Danio rerio crip3 – cysteine-rich protein 3

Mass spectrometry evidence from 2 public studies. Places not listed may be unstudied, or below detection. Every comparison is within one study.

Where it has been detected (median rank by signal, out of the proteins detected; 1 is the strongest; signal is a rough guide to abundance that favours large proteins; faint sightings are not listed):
ventricle: #950 of 5000 (1 study)
atrium: #1900 of 5300 (1 study)
liver: #2000 of 5200 (1 study)